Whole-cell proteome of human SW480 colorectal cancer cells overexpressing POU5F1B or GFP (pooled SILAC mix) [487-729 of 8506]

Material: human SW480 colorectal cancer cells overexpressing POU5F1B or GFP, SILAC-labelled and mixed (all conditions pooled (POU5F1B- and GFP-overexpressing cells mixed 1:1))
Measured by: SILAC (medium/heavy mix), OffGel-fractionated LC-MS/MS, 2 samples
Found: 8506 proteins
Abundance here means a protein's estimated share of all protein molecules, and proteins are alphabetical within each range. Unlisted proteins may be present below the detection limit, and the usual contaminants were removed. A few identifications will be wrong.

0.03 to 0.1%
ABCE1; ABHD14B; ABRACL; ACAT2; ACLY; ACOT7; ACTL6A; ADH5; AK1; ALDH1A3.
ALDH7A1; APMAP; APRT; ARCN1; ARF1; ARPC3; ATP2A2; ATP5MK; ATP5PO; B2M.
B4DLN1 (Mitochondrial dicarboxylate carrier); BLVRA; BLVRB; BZW1; CALU; CAPN1; CAPZA1; CD59; CHCHD3; CHMP4B.
CLNS1A; COPB1; COPE; COX4I1; COX5A; CSNK2B; CYB5B; DAD1; DAZAP1; DDT/DDTL.
DDX1; DDX17; DDX3X; DEK; DNAJB1; DPY30; DTYMK; DUT; ECH1; EFTUD2.
EHD1; EIF3A; EIF3B; EIF3C/EIF3CL; EIF3D; EIF3E; EIF3G; EIF3H; EIF3L; ERP44.
ETF1; ETFA; ETFB; FAM50A; FDPS; FEN1; FH; FUS; FXR1; GARS1.
GGH; GLOD4; GLRX3; GNG12; GOT1; GRHPR; GSN; GSPT1; HADHB; HDGF.
HNRNPA0; HNRNPH3; HNRNPUL2; IDH1; IDH3A; IFITM2; IMMT; IPO7; IQGAP1; KHSRP.
KPNA4; LIN7C/LIN7A; LMAN2; LSM3; LTA4H; MAP1LC3B/MAP1LC3B2; MAPK1; MAPRE1; MCM3; MCM5.
MCM6; MOB1A; MT-CO2; MTHFD1; NANS; NDUFA4; NGFR; NIFK; NIP7; NOP10.
NUDC; NUDT5; NUTF2; OAT; PAFAH1B1; PARP1; PCMT1; PDAP1; PDCD6; PFDN6.
PFN2; PGD; PHGDH; PIN4; PNP; POLR2L; PPFIBP1; PPP2CA; PRDX5; PRPS2.
PSMB6; PSMC3; PSMD14; PSMD3; PSMD4; PSMD6; PSMD8; PYGL; RAB1A; RAB2A.
RAB5C; RAE1; RCC1; RCC2; RPRD1B; RPS27L; RPS6; RRM2; S100A16; SAE1.
SCRN1; SDHA; SEPTIN2; SERPINB1; SF3B2; SFXN1; SGTA; SLC25A13; SLC2A3/SLC2A14; SLIRP.
SND1; SNRNP70; SPCS1; SPTBN1; SRPRB; SRSF10; SRSF11; SSBP1; SSR4; SUMO1.
SYAP1; TARS1; TBCA; TECR; TFRC; TIMM8A; TLN1; TMED2; TOMM22; TOMM34.
TOMM40; TPM4; TRAP1; TRMT112; TXNDC12; U2AF1; UBA2; UBE2V2; UGDH; UGP2.
UQCRC1; UQCRC2; VAT1; VDAC3; VPS28; WARS1; YARS1; YWHAH.

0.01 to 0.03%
AIMP2; ARHGAP1; ASS1; ATAD3A; ATP5F1C; ATP5F1D; BACC1; CAPN2; DHX15; DLD; DYNLRB1; EPRS1; FTH1; HMGA1; IARS1; IDH3B; IGF2BP1; LAP3; LONP1; LUC7L; MGST2; MRPS7; NAA50; NUDT21; PAFAH1B3; PFDN1; PSMB4.
PSMD1; PTRHD1; RAB14; RANGAP1; RBM39; RPA1; SF3B1; SF3B3; SLC25A4; SRM; SRSF1; SUB1; TARDBP; TES; TXNDC5; UBQLN1; UMPS; VAMP8.